# Mus musculus Nol12 (Nucleolar protein 12)

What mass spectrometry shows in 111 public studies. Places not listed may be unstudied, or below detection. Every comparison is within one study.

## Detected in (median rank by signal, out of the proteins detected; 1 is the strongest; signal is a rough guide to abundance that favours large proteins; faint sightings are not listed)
- hepatoma cells	no. 2700 of 8600 (1 study)
- bone marrow inflammatory monocytes	no. 2500 of 6700 (1 study)
- CD8+ T cells	no. 2600 of 6700 (12 studies, middle half 2300 to 3400)
- NIH-3T3 cells	no. 2700 of 6800 (3 studies, 1100 to 4000)
- pancreatic cancer cells	no. 2800 of 7100 (1 study)
- pancreatic cancer organoids	no. 2600 of 5100 (1 study)
- naive CD8+ T cells	no. 2500 of 4700 (2 studies, 2200 to 2800)
- lung adenocarcinoma cells	no. 2700 of 5500 (1 study)
- embryonic stem cells	no. 3000 of 6400 (11 studies, middle half 2400 to 4100)
- small cell lung cancer cells	no. 2900 of 5700 (1 study)
- lymph node T cells	no. 3200 of 7000 (1 study)
- B16-F10 cells	no. 3300 of 7400 (1 study)
- Th2 cells	no. 3200 of 7100 (1 study)
- B cells	no. 3000 of 6000 (3 studies, 1900 to 4200)
- cancer-associated fibroblasts	no. 2900 of 5500 (1 study)
- Neuro-2a cells	no. 3200 of 6900 (3 studies, 2100 to 3400)
- mIMCD-3 cells	no. 2700 of 4700 (1 study)
- activated CD4+ T cells	no. 2800 of 4800 (1 study)
- embryonic fibroblasts	no. 3300 of 6800 (9 studies, middle half 3100 to 4100)
- IMG microglial cells	no. 3600 of 7700 (2 studies, 3100 to 4000)
- CD4+ T cells	no. 3400 of 7100 (6 studies, 2400 to 3900)
- activated B cells	no. 3700 of 7800 (2 studies, 3000 to 4400)
- skeletal muscle	no. 3700 of 7500 (2 studies, 2500 to 4800)
- CLU177 cells	no. 2800 of 4100 (1 study)
- kidney medullary cells	no. 2800 of 4200 (1 study)
- immortalized bone marrow-derived macrophages	no. 3300 of 5700 (2 studies, 2400 to 4300)
- microglia	no. 3100 of 4700 (2 studies, 1700 to 4400)
- fibroblasts	no. 3600 of 6400 (2 studies, 2900 to 4300)
- pluripotent stem cells	no. 3800 of 7000 (1 study)
- CGR8 cells	no. 3600 of 6000 (1 study)
- T cells	no. 3900 of 6800 (2 studies, 3800 to 4000)
- cytotoxic T cells	no. 4000 of 6300 (4 studies, 3300 to 4500)
- Hepa 1-6 cells	no. 4500 of 7800 (1 study)
- BMA3.1A7 cells	no. 3800 of 5500 (1 study)
- J774A.1 cells	no. 4100 of 5900 (1 study)
- RAW264.7 cells	no. 4200 of 6200 (1 study)
- γδT17 cells	no. 4200 of 6100 (1 study)
- BV-2 cells	no. 5000 of 8100 (1 study)
- MutuDC cells	no. 4400 of 6400 (1 study)
- somites	no. 4900 of 7800 (1 study)
- blood progenitor cells	no. 5100 of 8300 (1 study)
- mast cells	no. 4600 of 6600 (1 study)
- spermatogonia	no. 4800 of 7300 (1 study)
- spinal cord macrophages	no. 5200 of 8400 (1 study)
- pancreas	no. 5100 of 7900 (1 study)
- spermatocytes	no. 4800 of 7000 (1 study)
- ML-1 cells	no. 4900 of 7000 (1 study)
- posterior presomitic mesoderm	no. 5400 of 7800 (1 study)
- spinal cord stem cell cultures	no. 5400 of 7700 (1 study)

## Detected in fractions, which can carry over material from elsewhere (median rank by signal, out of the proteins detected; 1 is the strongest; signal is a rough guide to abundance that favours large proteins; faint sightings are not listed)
- embryonic stem cells, nucleus	no. 940 of 6700 (1 study)
- embryonic stem cells, chromatin	no. 910 of 4200 (3 studies, 390 to 1200)
- C2C12 cells, nucleus	no. 1200 of 5800 (1 study)
- pluripotent stem cells, chromatin	no. 1300 of 5600 (1 study)

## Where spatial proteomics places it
- nucleus	liver

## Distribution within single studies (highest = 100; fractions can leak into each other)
- blastocyst 100, morula 80, 8-cell embryo 56, 4-cell embryo 40, down to late 2-cell embryo 35

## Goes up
- wild-type C. rodentium-attached cells (6 dpi) vs uninfected, in EpCAM+ colonic epithelial cells sorted from distal colon of C57BL/6 mice: 1.5-fold (n=3)
- CRM12 C. rodentium-attached cells (6 dpi) vs uninfected, in EpCAM+ colonic epithelial cells sorted from distal colon of C57BL/6 mice: 1.6-fold (n=3)
- Usp30 knockout vs wild type, IL-2 maintained, in in vitro activated cytotoxic T lymphocytes from mouse, maintained in IL-2: 1.8-fold (n=4)
- Usp30 knockout vs wild type, both restimulated with anti-CD3 for 4.5 h plus cycloheximide, in in vitro activated cytotoxic T lymphocytes from mouse, maintained in IL-2: 2-fold (n=4)
- 72 h of epiblast-like cell induction vs untreated, in mouse embryonic stem cells (E14TG2a) differentiated towards epiblast-like cells: 1.6-fold (n=4)
- 2iL to serum/LIF for 7 days vs 2iL, in mouse E14Tg2a embryonic stem cells: 1.5-fold (n=3)
- epiblast-like cells (48 h differentiation) vs naive embryonic stem cells, both wild type, in epiblast-like cells differentiated for 48 h from mouse J1 embryonic stem cells vs naive mouse J1 embryonic stem cells cultured in 2i/LIF: 1.6-fold (n=3)
- late 2-cell embryo vs late 1-cell embryo, in mouse oocytes and preimplantation embryos: quantified only in late 2-cell (n=3)
- CDAHFD vs regular chow, in liver of mice: 1.6-fold (n=6)
- valinomycin vs vehicle, in mouse NIH-3T3 fibroblasts: quantified only in Valinomycin (n=3)
- zygotene vs leptotene spermatocytes, in sorted male germ cells from mouse testis: 2.9-fold (n=3)
- 4 weeks vs 1 week of age, in spleen of C57BL/6J mice: 1.9-fold (n=10)

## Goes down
- Myc knockout vs control, in splenic follicular B cells from mice, sorted and activated in culture with anti-IgM and IL-4 for 24 h: 2.7-fold (n=3)
- activated vs naive, in primary B cells from mouse lymph nodes: 1.6-fold (n=3)
- TLR9 ligand added vs none, in wild-type B cells stimulated with anti-IgM and anti-CD40, in splenic CD23+ B cells from mice, purified and stimulated in vitro: 1.6-fold (n=4)
- TLR9 ligand added vs none, in Rock1 knockout B cells stimulated with anti-IgM and anti-CD40, in splenic CD23+ B cells from mice, purified and stimulated in vitro: 1.6-fold (n=4)
- anti-CD40 + IL-4 (40 h) vs naive, in B cells purified from lymph nodes of adult C57BL/6 mice: 2.3-fold (n=3)
- anti-IgM (40 h) vs naive, in B cells purified from lymph nodes of adult C57BL/6 mice: 1.9-fold (n=3)
- anti-IgM + anti-CD40 + IL-4 (40 h) vs naive, in B cells purified from lymph nodes of adult C57BL/6 mice: 2-fold (n=3)
- anti-IgM + IL-4 (40 h) vs naive, in B cells purified from lymph nodes of adult C57BL/6 mice: 1.9-fold (n=3)
- Ant2 knockout vs wild type, in CD8 T cells from spleen of mice: quantified only in Wild type (n=5)
- C. rodentium-attached vs non-attached cells, wild-type infection at 6 dpi, in EpCAM+ colonic epithelial cells sorted from distal colon of C57BL/6 mice: 2.4-fold (n=3)
- C. rodentium-attached vs non-attached cells, CRM12 infection at 6 dpi, in EpCAM+ colonic epithelial cells sorted from distal colon of C57BL/6 mice: 1.7-fold (n=3)
- epiblast-like stem cells (72 h) vs 2iL ground state, in mouse E14Tg2a embryonic stem cells: 1.6-fold (n=3)
- 2iL to serum/LIF for 1 day vs 2iL, in mouse E14Tg2a embryonic stem cells: quantified only in 2iL ground state (n=3)
- 2iL to serum/LIF for 3 days vs 2iL, in mouse E14Tg2a embryonic stem cells: quantified only in 2iL ground state (n=3)
- 50 nM rapamycin (40 h) vs DMSO in Ctu1 knockout cells, in mouse EPP2 pancreatic cancer cells with doxycycline-induced Cas9: 1.5-fold (n=5)
- IgE, IL-4 and IL-33 vs untreated, in cultured primary mouse mast cells: 2.1-fold (n=4)
- valinomycin with oleic acid vs valinomycin alone, in mouse NIH-3T3 fibroblasts: 1.9-fold (n=3)
- 24 h 2D culture of primary hepatocytes vs whole liver, in primary hepatocytes isolated from liver of adult male C57BL/6NTac mice and 2D-cultured vs liver of adult male C57BL/6NTac mice: quantified only in Liver (n=8)
- early pachytene vs zygotene spermatocytes, in sorted male germ cells from mouse testis: 1.7-fold (n=3)
- early diplotene vs late pachytene spermatocytes, in sorted male germ cells from mouse testis: 2.1-fold (n=3)
- cold (5 °C) vs thermoneutral (30 °C), 3 weeks, in subcutaneous white adipose tissue of male C57BL/6J mice: 2.8-fold (n=5)

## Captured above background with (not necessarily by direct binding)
- FUS pull-down vs control pull-down, in affinity pull-downs from cultured mouse cells: 3.9-fold (n=4)
- Biotin-pd7SK pull-down vs scrambled Biotin-scr control, in streptavidin pull-downs with biotinylated RNA oligonucleotides from lysate of mouse NSC-34 cells: quantified only in 7SK pull-down (n=3)

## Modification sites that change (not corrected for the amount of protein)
- S135 phosphorylation (Q8BG17): TNF vs untreated, both insulin-stimulated, in mouse 3T3-L1 adipocytes differentiated in culture: 2.8-fold higher (n=4)
- S135 phosphorylation (Q8BG17): etoposide (0.5 µM, 4 h) vs untreated, in mouse embryonic stem cells grown in SILAC medium: 1.6-fold higher (n=2)
- S135 phosphorylation (Q8BG17): 450 mOsm/l medium vs 350 mOsm/l control, both at 37 °C, in quiescent primary lung fibroblasts from mice, grown to confluence in culture: 1.6-fold lower (n=2)